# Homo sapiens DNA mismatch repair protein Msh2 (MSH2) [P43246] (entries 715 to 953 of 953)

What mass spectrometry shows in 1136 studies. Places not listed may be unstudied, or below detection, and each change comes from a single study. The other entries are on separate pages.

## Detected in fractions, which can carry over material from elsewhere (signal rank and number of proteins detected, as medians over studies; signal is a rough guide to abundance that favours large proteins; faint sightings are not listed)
- RPE1 cells, chromatin; no. 1100 of 4600 (1 study)
- 16HBE14o- cells, microvesicles; no. 1000 of 3800 (1 study)
- HEK293F cells, microsomes; no. 1000 of 3500 (1 study)
- glioblastoma cells, mitochondria-associated membranes; no. 1500 of 7500 (1 study)
- pancreatic cancer cell lines, culture medium; no. 1200 of 4100 (1 study)
- fibroblasts, cytosol; no. 1500 of 6100 (1 study)
- fibroblasts, cytosol (Homo sapiens with Murine respirovirus); no. 1600 of 5900 (1 study)
- angular gyrus, sarkosyl-insoluble fraction; no. 1900 of 7500 (1 study)
- fibroblasts, organelles; no. 1900 of 6700 (1 study)

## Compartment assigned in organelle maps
- nucleus; U2OS cells, NCI-H1568 cells, NCI-H1975 cells, NCI-H2009 cells, NCI-H727 cells, HEK293 cells, SGBS preadipocytes, THP-1 cells, HCT116 cells
- chromatin; U2OS cells, CFBE41o- cells

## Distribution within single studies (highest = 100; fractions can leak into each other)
- PC-3 cells 100, RERF-LC-KJ cells 42, ABC-1 cells 16
- induced pluripotent stem cells 100, neural progenitor cells 37, cortical neurons 21
- induced pluripotent stem cells 100, embryoid bodies 80, foreskin fibroblasts 27
- induced pluripotent stem cells 100, HT-29 cells 43, RKO cells 38
- embryonic stem cells 100, embryoid bodies 84, foreskin fibroblasts 42
- embryonic stem cells 100, embryoid bodies 73, foreskin fibroblasts 44
- KOPN-8 cells cell surface 100, BEL-1 cells cell surface 84, REH cells cell surface 76, SEM cells cell surface 59, down to RS4;11 cells cell surface 9
- HL-60 cells 100, NB4 cells 95, SET-2 cells 81, UT-7 cells 81, down to OCI-AML2 cells 30
- COR-L24 cells 100, KYSE-270 cells 63, SU.86.86 cells 56, TT cells 33
- 2102Ep cells 100, embryonic stem cells 72
- PNT2 cells membranes 100, SK-BR-3 cells membranes 71, Caco-2 cells membranes 16
- HFE cells 100, MKN cells 42, NUGC cells 29
- induced pluripotent stem cells 100, HUVEC 16, iPSC-derived endothelial cells 11
- HEK293T cells 100, CAL-33 cells 88, SK-N-AS cells 60, Jurkat cells 12
- U2OS cells 100, HEK293T cells 97, RPE1 cells 66, HCT116 cells 56
- HLF cells 100, PLC/PRF/5 cells 100, HLE cells 96, SNU-182 cells 93, down to Huh7 cells 41
- PANC-1 cells 100, MIA PaCa-2 cells 94, SW1990 cells 67, HPAC cells 66, down to AsPC-1 cells 36
- K562 cells 100, HEK293 cells 73, U2OS cells 71, MCF7 cells 58, down to LNCaP cells 1
- PLC/PRF/5 cells 100, HLF cells 100, PH5CH-LTm cells 98, PH5CM-LTb1 cells 98, down to Huh7 cells 42
- NCI-H23 cells culture medium 100, NCI-H1437 cells culture medium 50, NCI-H1975 cells culture medium 47
- GIN8 cells 100, GIN28 cells 69, GIN31 cells 45, astrocytes 24
- A2780 cells 100, CaOV3 cells 97, NIH:OVCAR-3 cells 82, OVSAHO cells 77, down to IGROV1 cells 18
- fractions of HEK293T cells: whole 100, SEC61b-positive ER membrane vesicles 58, microsomes 57
- fractions of MDA-MB-231 cells: small extracellular vesicles 100, blebbisomes 36, motile vesicles 29, large extracellular vesicles 24

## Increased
- EBV infection (4 days) vs uninfected [primary B cells isolated from human peripheral blood and cultured]: 1.9x (n=3)
- EBV infection (7 days) vs uninfected [primary B cells isolated from human peripheral blood and cultured]: 1.8x (n=3)
- EBV infection (14 days) vs uninfected [primary B cells isolated from human peripheral blood and cultured]: 1.5x (n=3)
- BT-549 triple-negative breast cancer cells vs non-tumorigenic MCF-10A cells [human BT-549 breast cancer cells vs human MCF-10A breast epithelial cells]: 1.5x (n=9)
- 3D culture vs 2D culture [human C3A hepatocellular carcinoma cells]: 2x (n=3)
- invasive carcinoma vs FOXJ1-negative epithelium [laser-microdissected epithelial cells from human fallopian tube lesions and high-grade serous carcinoma]: 1.5x (n=6)
- heat shock vs control [crude chromatin fraction of human HEK293 cells]: 2.7x (n=3)
- heat shock followed by recovery vs control [crude chromatin fraction of human HEK293 cells]: 2.2x (n=3)
- MG132 vs DMSO in complete medium [human HEK293T cells]: 1.7x (n=4)
- MG132 vs DMSO in cysteine-free medium [human HEK293T cells]: 2.7x (n=4)
- MLN4924 vs DMSO in cysteine-free medium [human HEK293T cells]: 1.5x (n=4)
- HNF4A DNA-binding domain deletion vs wild type, at day 16 [immature hepatocytes (day 16 of differentiation) derived from human embryonic stem cells]: 1.6x (n=4)
- HCMV infection (72 h) vs mock, in wild-type cells [human HFF-1 foreskin fibroblasts]: 1.7x (n=4)
- HCMV infection (72 h) vs mock, in ZAP knockout cells [human HFF-1 foreskin fibroblasts]: 1.6x (n=4)
- iPSC 201B7 vs parental dermal fibroblasts [human induced pluripotent stem cells 201B7 vs human dermal fibroblasts HDF1388 in culture]: 9.7x (n=3)
- JC polyomavirus infection (day 14) vs mock infection [small extracellular vesicles from the supernatant of human iPSC-derived astrocytes]: quantified only in JCPyV D14 (n=4)
- JC polyomavirus infection (day 21) vs mock infection [small extracellular vesicles from the supernatant of human iPSC-derived astrocytes]: quantified only in JCPyV D21 (n=4)
- JC polyomavirus infection (day 28) vs mock infection [small extracellular vesicles from the supernatant of human iPSC-derived astrocytes]: quantified only in JCPyV D28 (n=4)
- hepatocellular carcinoma tumor vs adjacent non-tumor tissue [liver tissue from patients with hepatocellular carcinoma]: 5x (n=124)
- lung tumor vs normal tumor-adjacent tissue [lung tissue of non-small cell lung cancer patients]: 1.6x (n=25)
- squamous cell carcinoma vs adenocarcinoma [early-stage non-small cell lung cancer tumours]: 1.4x (n=32)
- large cell neuroendocrine carcinoma vs adenocarcinoma [early-stage non-small cell lung cancer tumours]: 2.4x (n=10)
- squamous cell carcinoma vs adenocarcinoma [primary non-small cell lung tumours from patients]: 2.2x (n=24)
- MDA-MB-231 triple-negative breast cancer cells vs non-tumorigenic MCF-10A cells [human MDA-MB-231 breast cancer cells vs human MCF-10A breast epithelial cells]: 1.5x (n=9)
- pancreatoblastoma vs acinar cell carcinoma [formalin-fixed paraffin-embedded pancreas tissue from people]: 1.6x (n=10)
- signet ring carcinoma cells vs non-cancerous epithelial cells [laser-microdissected cells from formalin-fixed prostate tissue of a patient with signet ring cell carcinoma]: 1.7x (n=3)
- 48 h after enzymatic dissociation vs undissociated monolayer [human induced pluripotent stem cell-derived retinal pigment epithelium monolayers]: 1.5x (n=3)

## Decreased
- 6 Gy irradiation (48 h) vs untreated, in PBRM1 knockout cells [human 1BR3-hTERT immortalized fibroblasts]: 2.3x (n=2)
- 22Rv1 prostate cancer cells vs benign RWPE-1 cells, both in MEM [human 22Rv1 prostate cancer cells vs human RWPE-1 benign prostate epithelial cells]: 5.4x (n=3)
- 6-thioguanine vs untreated, in parental cells [human A375 melanoma cells]: 3.2x (n=3, technical repeats)
- vemurafenib (24 h) vs untreated [human A375 melanoma cells]: 1.6x (n=3)
- bleomycin (60 ug/mL, 72 h) vs DMSO control [human A549 lung adenocarcinoma cells]: 1.9x (n=5)
- dexamethasone (1 µM, 48 h) vs untreated [human A549 lung adenocarcinoma cells]: 1.8x (n=4)
- 4 Gy ionizing radiation vs unirradiated, both PRDX6 knockdown [human A549 lung carcinoma cells]: 1.6x (n=3)
- ulcerative colitis affected area vs control [ascending colon biopsies from pediatric patients]: 3x (n=30)
- hESC-macrophage engraftment vs no macrophages, day 14 [engineered cardiac microtissues from human embryonic stem cell-derived cardiomyocytes and fibroblasts]: 1.5x (n=9)
- development group (neonates and infants) vs children and adults [brain microvessels isolated from post-mortem human cortex]: 15x (n=10)
- day 43 vs day 0 of differentiation [human cerebral organoids derived from stem cells]: 1.4x (n=4)
- day 70 vs day 0 of differentiation [human cerebral organoids derived from stem cells]: 1.8x (n=4)
- day 120 vs day 0 of differentiation [human cerebral organoids derived from stem cells]: 2x (n=4)
- differentiated cells vs stem cells [differentiated epithelial cells of human colon organoids grown in vitro vs stem cells of human colon organoids grown in vitro]: 1.7x (n=3)
- cortical organoids (IDMA medium) vs undifferentiated iPSCs [10-week cortical organoids differentiated from human induced pluripotent stem cells vs human induced pluripotent stem cells (UCLiOO017-A-1 line)]: 4.3x (n=3)
- cortical organoids (BrainPhys medium) vs undifferentiated iPSCs [10-week cortical organoids differentiated from human induced pluripotent stem cells vs human induced pluripotent stem cells (UCLiOO017-A-1 line)]: 4.8x (n=3)
- covalent PIN1 inhibitor CL41 vs DMSO [cultured human cells]: 1.4x (n=2)
- STM METTL3 inhibitor vs DMSO [cultured human cells]: 1.4x (n=4)
- conversion into adipocyte-like cells vs non-converted fibroblasts [normal human dermal fibroblasts cultured in vitro]: 11x (n=6)
- 30 days of differentiation vs undifferentiated stem cells [human neocortex-derived neuroepithelial stem cell cultures]: 1.6x (n=3)
- 90 days of differentiation vs undifferentiated stem cells [human neocortex-derived neuroepithelial stem cell cultures]: 2x (n=3)
- 120 days of differentiation vs undifferentiated stem cells [human neocortex-derived neuroepithelial stem cell cultures]: 2.2x (n=2)
- embryoid body differentiation vs undifferentiated stem cells [embryoid bodies differentiated from human HS980 embryonic stem cells vs human HS980 embryonic stem cells]: 1.4x (n=3)
- Barrett's esophagus vs normal esophagus [esophageal biopsies from humans]: 6.2x (n=5)
- hydrocortisone (2.75 µM, 48 h) vs vehicle [human H1944 lung adenocarcinoma cells grown after hormone deprivation]: 1.9x (n=3)
- gefitinib-resistant HCC827/GR vs parental HCC827 [human HCC827 lung adenocarcinoma cells]: 2.3x (n=3)
- miR-497-5p mimic vs negative control mimic [human HCT116 colorectal cancer cells]: 1.6x (n=3)
- LYSET knockout vs wild type [lysosomes purified from human HEK293T cells]: 1.8x (n=3)
- day 12 of hepatogenic differentiation vs day 0 undifferentiated [human induced pluripotent stem cells undergoing hepatogenic differentiation]: 4x (n=4)
- day 12 of HC3X differentiation vs day 0 undifferentiated [human induced pluripotent stem cells undergoing hepatogenic differentiation]: 9.9x (n=4)
- day 20 of HC3X differentiation vs day 0 undifferentiated [human induced pluripotent stem cells undergoing hepatogenic differentiation]: 6.7x (n=4)
- sodium butyrate (0.5 mM, 5 days) vs undifferentiated [human HL-60 clone 15 cells]: 1.5x (n=4)
- sodium butyrate plus IL-5 (5 days) vs undifferentiated [human HL-60 clone 15 cells]: 1.6x (n=4)
- narciclasine (24 h) vs DMSO [human HMC3 microglial cells]: 1.6x (n=3)
- Torin2 (24 h) vs DMSO [human HMC3 microglial cells]: 1.6x (n=3)
- miR-940 overexpression vs control pre-miR transfection [human HT-1080 fibrosarcoma cells]: 1.5x (n=4)
- PHD2 and GSTP1 double knockout vs control [human HT29 colorectal cancer cells]: 2.1x (n=3)
- ionizing radiation-induced senescence vs proliferating cells [human hTERT RPE-1 retinal pigment epithelial cells]: 5.7x (n=4)
- day 7 vs day 0 of differentiation [human imBMEP-A immortalized bone marrow erythroid progenitor cells]: 23x (n=8)
- replicative senescent vs proliferative [NP-40-insoluble fraction of human IMR90 lung fibroblasts]: 1.8x (n=4)
- replicative senescent vs proliferative, both ATP-supplemented [NP-40-insoluble fraction of human IMR90 lung fibroblasts]: 1.8x (n=4)
- replicative senescent vs proliferative [NP-40-soluble fraction of human IMR90 lung fibroblasts]: 1.9x (n=4)
- replicative senescent vs proliferative, both ATP-supplemented [NP-40-soluble fraction of human IMR90 lung fibroblasts]: 1.9x (n=4)
- replicative senescent vs proliferative [total lysate of human IMR90 lung fibroblasts]: 1.8x (n=4)
- Inflachromene (5 days) vs untreated [proliferative early-passage human IMR90 lung fibroblasts]: 4.5x (n=3)
- DMAG-17 (3 days) vs untreated [proliferative early-passage human IMR90 lung fibroblasts]: 2x (n=3)
- serum starvation (0.01% FBS, 1 day) vs complete medium [proliferative early-passage human IMR90 lung fibroblasts]: 2.1x (n=3)
- induced hepatocytes vs iPSCs, both control [induced hepatocytes differentiated from human iPSCs in culture vs human induced pluripotent stem cells]: 3.1x (n=5)
- Ngn2-induced neurons (18 days) vs hiPSCs [human hiPSC-derived Ngn2-induced neurons vs human hiPSCs]: 4.9x (n=2)
- day 1 vs day 0 of neuronal differentiation [H9 human embryonic stem cells differentiating into induced neurons by NGN2 induction]: 1.3x (n=2)
- day 2 vs day 0 of neuronal differentiation [H9 human embryonic stem cells differentiating into induced neurons by NGN2 induction]: 1.7x (n=2)
- day 4 vs day 0 of neuronal differentiation [H9 human embryonic stem cells differentiating into induced neurons by NGN2 induction]: 2.1x (n=2)
- day 6 vs day 0 of neuronal differentiation [H9 human embryonic stem cells differentiating into induced neurons by NGN2 induction]: 2.1x (n=2); this study has 3 more such comparisons
- 9 days of differentiation vs undifferentiated iPSCs [human iPSC-derived NGN2-induced glial-free excitatory neurons (igNeurons) differentiated from iPSCs]: 8.6x (n=3)
- day 40 neurons vs undifferentiated iPSCs [human iPSC-derived NGN2-induced glial-free excitatory neurons (igNeurons) differentiated from iPSCs]: 14x (n=3)
- day 7 of neuronal induction vs undifferentiated iPSCs [human iPSC-derived cells carrying doxycycline-inducible NGN2, cultured feeder-free]: 4.5x (n=3)
- day 14 of neuronal induction vs undifferentiated iPSCs [human iPSC-derived cells carrying doxycycline-inducible NGN2, cultured feeder-free]: 3.3x (n=3)
- day 60 vs day 5 of maturation, wild type [human iPSC-derived cardiomyocytes]: 4.7x (n=3)
- day 60 vs day 5 of maturation, cTnC D65A mutant [human iPSC-derived cardiomyocytes]: 3.8x (n=3)
- iPSC-derived endothelial cells (day 21) vs undifferentiated iPSCs [human iPSC-derived endothelial cells vs human induced pluripotent stem cells]: 7.8x (n=3)
- day 17 of differentiation vs day 0 [human induced pluripotent stem cells differentiated into keratinocytes in culture]: 3.5x (n=5)
- day 3 of neuronal differentiation vs undifferentiated iPSCs [human KOLF2.1J iPSCs differentiated into neurons in culture]: 1.7x (n=5)
- day 7 of neuronal differentiation vs undifferentiated iPSCs [human KOLF2.1J iPSCs differentiated into neurons in culture]: 4.2x (n=5)
- day 10 of neuronal differentiation vs undifferentiated iPSCs [human KOLF2.1J iPSCs differentiated into neurons in culture]: 6x (n=5)
- day 14 of neuronal differentiation vs undifferentiated iPSCs [human KOLF2.1J iPSCs differentiated into neurons in culture]: 6.5x (n=5); this study has 2 more such comparisons
- day 3 vs day 0 of doxycycline-induced NGN3 differentiation [human NGN3-inducible iPSC-derived neurons (NGN3m line) differentiated in culture]: 1.5x (n=3)
- day 5 vs day 0 of doxycycline-induced NGN3 differentiation [human NGN3-inducible iPSC-derived neurons (NGN3m line) differentiated in culture]: 3.6x (n=3)
- day 5 vs day 3 of doxycycline-induced NGN3 differentiation [human NGN3-inducible iPSC-derived neurons (NGN3m line) differentiated in culture]: 2.4x (n=3)
- day 7 of differentiation vs day 0 iPSCs [human Ff-I01 iPSCs differentiated into hepatocyte-like cells in 2D culture]: 1.3x (n=3)
- day 9 of differentiation vs day 0 iPSCs [human Ff-I01 iPSCs differentiated into hepatocyte-like cells in 2D culture]: 1.7x (n=3)
- day 11 of differentiation vs day 0 iPSCs [human Ff-I01 iPSCs differentiated into hepatocyte-like cells in 2D culture]: 2.2x (n=3)
- day 13 of differentiation vs day 0 iPSCs [human Ff-I01 iPSCs differentiated into hepatocyte-like cells in 2D culture]: 3.7x (n=3); this study has 2 more such comparisons
- basal-out suspension culture vs Matrigel culture, both in differentiation medium for 6 days [human jejunal enteroids derived from adult stem cells]: 2.5x (n=4)
- apical-out suspension culture vs Matrigel culture, both in differentiation medium for 6 days [human jejunal enteroids derived from adult stem cells]: 4.2x (n=4)
- PMA vs untreated, in SNORD127-inactivated cells [human K562 cells with SNORD127 gene inactivated]: 1.6x (n=3)
- PMA vs untreated, in SNORD98-inactivated cells [human K562 cells with SNORD98 gene inactivated]: 1.5x (n=4)
- ATP6V1E1 knockdown vs non-targeting control [lysosomes isolated by Lyso-IP from human K562 CRISPRi cells (total lysosomal extract)]: 2.2x (n=3)
- differentiation day 1 (24 h) vs proliferating myoblasts (day -1) [immortalized human KM155C25 skeletal muscle satellite cells]: 1.3x (n=3)
- differentiation day 2 (48 h) vs proliferating myoblasts (day -1) [immortalized human KM155C25 skeletal muscle satellite cells]: 1.5x (n=3)
- differentiation day 3 (72 h) vs proliferating myoblasts (day -1) [immortalized human KM155C25 skeletal muscle satellite cells]: 1.7x (n=3)
- differentiation day 4 (96 h) vs proliferating myoblasts (day -1) [immortalized human KM155C25 skeletal muscle satellite cells]: 1.8x (n=3)
- day 15 of differentiation vs day 0, wild type [human LUHMES cells differentiated towards neurons in culture]: 2.3x (n=3)
- doxycycline-induced expanded PABPN1 (Ala16) vs vehicle [cytosolic fraction of human MB135 myoblasts with inducible PABPN1 Ala16]: 1.6x (n=3)
- TGF-β1 (10 days) vs untreated [human MCF10A cells]: 1.3x (n=2)
- FGF2 (24 h) vs control [human MCF-7 breast cancer cells]: 1.5x (n=3)
- palbociclib (7 days) vs DMSO, in serum-containing medium [human MDA-MB-231 breast cancer cells]: 2.5x (n=2)
- palbociclib (7 days) vs DMSO, serum-free medium for the last 24 h [human MDA-MB-231 breast cancer cells]: 2.3x (n=3)
- palbociclib (7 days) vs DMSO [serum-free culture medium of human MDA-MB-231 breast cancer cells]: 1.8x (n=3)
- CPYPP (10 µM, 24 h) vs untreated [human MDA-MB-435 cells]: 2.4x (n=2)
- doxycycline-induced CTTN knockdown vs uninduced [Mel-167 circulating melanoma tumor cell line with doxycycline-inducible CTTN shRNA]: 1.7x (n=3)
- palbociclib (24 h) vs DMSO [human MM.1S multiple myeloma cells]: 1.4x (n=2)
- YKL-06-102 (24 h) vs DMSO [human MM.1S multiple myeloma cells]: 1.4x (n=2)
- differentiation medium vs proliferation medium [immortalized human skeletal muscle cells (7304.1 line) in differentiation medium vs immortalized human skeletal muscle cells (7304.1 line) in proliferation medium]: 2x (n=3)
- day 10 vs day 1 of differentiation, without IGF1 [primary human myotubes differentiated in culture from skeletal muscle myoblasts in serum-free medium]: 1.6x (n=4)
- day 10 vs day 1 of differentiation, with IGF1 [primary human myotubes differentiated in culture from skeletal muscle myoblasts in serum-free medium]: 2.2x (n=4)
- neural progenitor cells vs pluripotent stem cells [neural progenitor cells differentiated from human induced pluripotent stem cells vs human induced pluripotent stem cells]: 2.7x (n=6)
- doxycycline-induced CDS2 knockout vs DMSO vehicle [human OMM2.5 uveal melanoma cells expressing Cas9 with a doxycycline-inducible CDS2 sgRNA]: 1.5x (n=3)
- BCL2 inhibitor (72 h) vs DMSO [human high-grade serous ovarian cancer cells]: 1.6x (n=3)
- RMC-7977 (168 h) vs DMSO [human PANC-1 pancreatic cancer cells]: 1.6x (n=3)
- day 59 duct-like organoids vs day 13 pancreatic progenitors [pancreatic cells differentiated in vitro from human embryonic stem cell line HUES8]: 1.8x (n=3)
- PC3 prostate cancer cells vs benign RWPE-1 cells, both in MEM [human PC3 prostate cancer cells vs human RWPE-1 benign prostate epithelial cells]: 1.5x (n=3)
- β-boswellic acid (50 µM, 48 h) vs untreated [human PC-3 prostate cancer cells]: 1.5x (n=3)
- day 3 vs day 0 of neuronal induction, 2D culture [human ReNcell neural stem cells differentiated into neurons]: 1.8x (n=2)
- day 8 vs day 0 of neuronal induction, 2D culture [human ReNcell neural stem cells differentiated into neurons]: 2.5x (n=2)
- day 18 vs day 0 of neuronal induction, 2D culture [human ReNcell neural stem cells differentiated into neurons]: 2.3x (n=2)
- day 3 vs day 0 of neuronal induction, 3D culture [human ReNcell neural stem cells differentiated into neurons]: 1.5x (n=2)
- day 8 vs day 0 of neuronal induction, 3D culture [human ReNcell neural stem cells differentiated into neurons]: 1.3x (n=2)
- FT671 vs DMSO, undifferentiated [human SH-SY5Y neuroblastoma cells]: 1.7x (n=3)
- ST8Sia2 siRNA silencing vs transfection reagent alone, both infected with T. cruzi [human SH-SY5Y neuroblastoma cells infected with Trypanosoma cruzi]: quantified only in control (n=3)
- retinoic acid in 10% FBS for 6 days vs undifferentiated [human SH-SY5Y neuroblastoma cells]: 1.6x (n=3)
- retinoic acid then retinoic acid plus TPA in 10% FBS for 6 days vs undifferentiated [human SH-SY5Y neuroblastoma cells]: 1.6x (n=3)
- differentiation for 10 days vs undifferentiated, wild type [human SH-SY5Y neuroblastoma cells]: 2.8x (n=3)
- FB23-2 (8 µM, 24 h) vs DMSO [patient-derived SU-DIPGXIII diffuse midline glioma cells]: 2.8x (n=3)
- PMA-differentiated M0 macrophages vs undifferentiated THP-1 monocytes [PMA-differentiated human THP-1 macrophages vs human THP-1 cells]: 2.7x (n=3)
- 2% DMSO vs N2B27 medium without DMSO [human naive pluripotent stem cells differentiated in 2D culture toward trophectoderm]: 1.6x
- TA shRNA knockdown vs no knockdown, both with doxycycline for 9 days [human WaGa Merkel cell carcinoma cells]: 1.5x (n=3)
- TA shRNA knockdown vs wild type (10 days) [human WaGa Merkel cell carcinoma cells]: 1.7x (n=3)
- aging vs control [human WI-38 fibroblast cells]: 3.2x

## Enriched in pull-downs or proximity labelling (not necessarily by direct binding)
- V5-FFAR2 pull-down vs V5-EGFP pull-down, both after IFNα [anti-V5 pull-downs from human A549 cells expressing doxycycline-induced V5-tagged proteins]: quantified only in FFAR2 IFN (n=3)
- IQGAP3 promoter region 1 DNA pull-down vs control pull-down [biotinylated DNA pull-downs from nuclear extracts of human glioblastoma stem cells]: 21x (n=2)
- IQGAP3 promoter region 2 DNA pull-down vs control pull-down [biotinylated DNA pull-downs from nuclear extracts of human glioblastoma stem cells]: 24x (n=2)
- EdU-biotin nascent DNA pull-down vs no biotin-azide control [nascent DNA iPOND pull-downs from human HCT116 cells]: quantified only in untreated (n=3)
- HA-CCDC127 pull-down vs mock, both in FAM136A knockout cells [anti-HA immunoprecipitates from human HEK293 Flp-In T-REx FAM136A knockout cells grown on glucose]: quantified only in HA-CCDC127 (n=4)
- Halo-SAP25 del110-119 pull-down vs Halo alone [Halo-tag affinity purifications from transiently transfected human 293T cells]: quantified only in SAP25 del110-119 (n=3)
- FAM134C homodimer pull-down vs Venus fragments alone [anti-GFP pull-downs from human HEK293T cells transiently expressing split-Venus fragments]: 2.5x (n=3)
- 3xFLAG-DIDO1 pull-down vs empty vector [anti-FLAG pull-downs from human HEK293T cells transiently transfected with 3xFLAG constructs]: 3.3x (n=3)
- 3xFLAG-DIDO3 ΔSPOC pull-down vs empty vector [anti-FLAG pull-downs from human HEK293T cells transiently transfected with 3xFLAG constructs]: 2.2x (n=3)
- nucleosome pull-down vs empty beads [streptavidin-bead pull-downs from human HEK293T cell lysate]: 280x (n=3)
- chromatosome (unmodified H1.2) pull-down vs empty beads [streptavidin-bead pull-downs from human HEK293T cell lysate]: 240x (n=3)
- E6AP-Ub conjugate pull-down vs ubiquitin bait pull-down [Strep-Tactin XT pull-downs from human HEK293T cell lysate]: quantified only in E6AP-Ub bait (n=3)
- APEX2-lamin A fusion vs free APEX2 [streptavidin pull-downs of biotinylated proteins from live human HEK293T cells expressing APEX2 constructs]: 2.3x (n=4)
- double-stranded DNA oligomer 033 pull-down vs beads only [lysates of interferon-treated, differentiated HBV-replicating HepG2H1.3 cells, pulled down with streptavidin beads]: 5.1x (n=4)
- wild-type envelope pull-down vs control pull-down [anti-FLAG pull-downs from human Huh7 cells expressing FLAG-tagged dengue virus envelope protein]: 7.4x (n=3)
- MSH2 bait pull-down vs no-bait control, both etoposide-treated [anti-FLAG pull-downs from human MCF7 cells]: 11000x (n=3)
- TRIM24 pull-down vs IgG [RIME pull-downs from human MCF-7 cells]: 4.1x (n=4)
- anti-ER pull-down vs rabbit IgG, both DMSO-treated [RIME pull-downs from human MCF7 cells]: 2.2x (n=4)
- MSH2 bait pull-down vs no-bait control, both etoposide-treated [anti-FLAG pull-downs from human MDA-MB-231 cells]: 270000x (n=3)
- Ac4GalNAz-labelled pull-down vs vehicle (DMSO) pull-down [streptavidin pull-downs of newly synthesized extracellular matrix proteins from human NCI-H358 lung carcinoma cells grown in decellularized rat lung scaffolds]: 3.8x (n=3)
- PPP4R3A-Venus vs Venus alone, V5 control cells, untreated [affinity purifications from human OVCAR5 cells]: quantified only in V5 R3A (n=3)
- PPP4R3A-Venus vs Venus alone, V5-CT45 cells, untreated [affinity purifications from human OVCAR5 cells]: quantified only in CT45 R3A (n=3)
- HSP27 immunoprecipitation vs beads-only control [anti-HSP27 immunoprecipitations from human PC-3 prostate cancer cells]: 5.9x (n=3)
- SLAP-Flag pull-down vs control pull-down [anti-Flag pull-downs from human SW620 colorectal cancer cells]: 3.2x (n=3)
- SUMO2/3 pull-down vs IgG control pull-down, vehicle-treated [RIME chromatin pull-downs from human VCaP cells]: 31x (n=3)

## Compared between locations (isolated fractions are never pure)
- embryonal carcinoma cells vs foreskin fibroblasts [Homo sapiens]: quantified only in EC cells (n=3)
- blood outgrowth endothelial cells vs umbilical vein endothelial cells, both untreated [Homo sapiens]: 1.9x lower (n=3)
- immune-enriched vs tumor-enriched cellular neighborhood [archival FFPE triple-negative breast cancer tissue, laser-microdissected cellular neighborhoods]: 2x lower (n=4)
- cancer-associated fibroblasts vs cancer cell lines [Homo sapiens]: 2x lower (n=3)
- cortical plate vs ventricular zone [microdissected layers of human developing neocortex]: 2.8x lower (n=4, technical repeats)
- nucleus vs cytoplasm in mock-infected cells [Homo sapiens cultured cells]: 3.2x lower (n=4)
- exomeres vs extracellular vesicle pellet, 2D culture [conditioned medium of human DiFi colorectal cancer cells]: 3.3x lower (n=3)
- supermeres vs extracellular vesicle pellet, 2D culture [conditioned medium of human DiFi colorectal cancer cells]: quantified only in EV pellet 2D (n=3)
- supermeres vs extracellular vesicle pellet, 3D culture [conditioned medium of human DiFi colorectal cancer cells]: quantified only in EV pellet 3D (n=3)
- embryonic stem cells vs foreskin fibroblasts [Homo sapiens]: quantified only in hESCs (n=3)
- fibroblasts vs embryonic stem cells [Homo sapiens]: 1.9x lower (n=3)
- fibroblasts vs iPSCs [Homo sapiens]: 3.7x lower (n=3)
- foreskin fibroblasts vs H9 embryonic stem cells [Homo sapiens]: 2.4x lower (n=3)
- foreskin fibroblasts vs HS980 embryonic stem cells [Homo sapiens]: 2.3x lower (n=3)
- immortalized HCMEC/D3 cells vs primary HBMVEC [Homo sapiens]: 1.6x higher (n=3)
- HCT116 vs HCT15 cells, both with BSA vehicle [Homo sapiens]: 1.7x higher (n=6)
- nuclear fraction vs cytoplasmic fraction [Homo sapiens HEK293F cells]: 1.7x higher (n=4)
- microsomes vs cell lysate [human HEK293T cells expressing cleavable epitope-tagged SEC61b]: 1.8x lower (n=3)
- HT-29 cells vs iPSCs [Homo sapiens]: 2.3x lower (n=3)
- HUVECs vs iPSCs [Homo sapiens]: 5.8x lower (n=3)
- hiPS cells vs HEK293 cells, both carrying inducible KRAB-dCas9 [Homo sapiens]: 2.2x higher (n=3)
- neurites vs somata, wild-type ZNF804A [Homo sapiens iPSC-derived cortical neurons]: 1.8x lower (n=5)
- KURAMOCHI vs CAOV3 cells [Homo sapiens]: 1.5x lower (n=6)
- CD44-negative GLAST-negative oligodendrocyte-like cells vs CD44-positive GLAST-positive astrocyte-like cells [sorted cells of the IDH1-mutant astrocytoma-derived line LGG275 after growth factor withdrawal]: 1.7x higher (n=3)
- MCF-7 vs HEK293 cells [Homo sapiens]: 2.1x lower (n=3)
- MoVes vs small EVs [extracellular vesicles from human MDA-MB-231 breast cancer cells]: 3.4x lower (n=3)
- nucleus vs whole cell input [human neural stem cells]: 1.6x higher (n=4)
- nucleus vs cytosol [human neural stem cells]: 1.9x higher (n=4)
- hSYN1::dTomato+ neurons vs SOX2::EGFP+ progenitors at day 40 [Homo sapiens]: 1.5x lower (n=3)
- hSYN1::dTomato+ neurons vs SOX2::EGFP+ progenitors at day 60 [Homo sapiens]: 1.6x lower (n=3)
- hSYN1::dTomato+ neurons vs SOX2::EGFP+ progenitors at day 90 [Homo sapiens]: 1.5x lower (n=3)
- hSYN1::dTomato+ neurons vs SOX2::EGFP+ progenitors at day 120 [Homo sapiens]: 1.3x lower (n=3)
- RKO cells vs iPSCs [Homo sapiens]: 2.6x lower (n=3)
- whole adipose tissue vs stromal vascular fraction [Homo sapiens]: quantified only in Stromal vascular fraction (n=7)